## UBXN6 interactome by Virotrap in human HEK293T cells, full-length bait versus eDHFR control

UBXN6 is a UBX-domain protein that acts as a cofactor of the segregase VCP (p97) in ubiquitin-dependent protein turnover. Full-length UBXN6 was fused to the HIV-1 GAG protein and expressed in HEK293T cells, where the fusion and its partners are packed into virus-like particles that bud into the medium. These particles were captured through a FLAG-tagged VSV-G envelope protein and compared with particles carrying the bacterial enzyme eDHFR as a non-specific control bait.

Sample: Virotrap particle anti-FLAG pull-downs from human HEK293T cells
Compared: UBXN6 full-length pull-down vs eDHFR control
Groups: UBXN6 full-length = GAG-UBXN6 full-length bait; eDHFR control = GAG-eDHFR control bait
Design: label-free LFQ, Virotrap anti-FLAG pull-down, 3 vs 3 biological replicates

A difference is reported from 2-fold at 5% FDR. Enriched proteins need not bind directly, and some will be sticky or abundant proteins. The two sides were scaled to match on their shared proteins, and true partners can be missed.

Of 384 proteins tested, 25 were enriched.

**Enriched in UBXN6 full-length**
gene,description,factor,consistent replicates
VCP,Transitional endoplasmic reticulum ATPase,58x,3/3
RAD23B,UV excision repair protein RAD23 homolog B,5.4x,3/3
IST1,IST1 homolog,2.6x,3/3
PSMA3,Proteasome subunit alpha type-3,2.5x,3/3
SERINC1,Serine incorporator 1,2.3x,3/3
PSMD1,26S proteasome non-ATPase regulatory subunit 1,2.3x,3/3
PSMD13,26S proteasome non-ATPase regulatory subunit 13,2.3x,3/3
CHMP4A,Charged multivesicular body protein 4a,2.2x,3/3
CHMP4B,Charged multivesicular body protein 4b,2.2x,3/3
PSMA7,Proteasome subunit alpha type-7,2.1x,3/3
PSMD11,26S proteasome non-ATPase regulatory subunit 11,2.1x,3/3
PSMD6,26S proteasome non-ATPase regulatory subunit 6,2x,3/3
PSMD2,26S proteasome non-ATPase regulatory subunit 2,2x,3/3

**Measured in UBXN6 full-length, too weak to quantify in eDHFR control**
gene name,description,replicates detected
UBXN6,UBX domain-containing protein 6,3/3
TSPAN3,Tetraspanin-3,3/3
FAF1,FAS-associated factor 1,3/3
UBXN1,UBX domain-containing protein 1,3/3
SLC39A14,Metal cation symporter ZIP14,3/3
NPLOC4,Nuclear protein localization protein 4 homolog,3/3
PSMA6,Proteasome subunit alpha type-6,3/3
UFD1,Ubiquitin recognition factor in ER-associated degradation protein 1,3/3
PSMB4,Proteasome subunit beta type-4,3/3
RAD23A,UV excision repair protein RAD23 homolog A,3/3
CHMP3,Charged multivesicular body protein 3,3/3
RPL12,Large ribosomal subunit protein uL11,3/3

VCP dominates the enrichment, together with several of its cofactors (UBXN1, FAF1, NPLOC4, UFD1), the shuttle proteins RAD23A and RAD23B, and 19S and 20S proteasome subunits. The ESCRT-III proteins CHMP3, CHMP4A, CHMP4B and IST1 are also recovered. Proteasome subunits are enriched even more strongly by ZFAND1 baits in the same experiment, so they are not unique to UBXN6.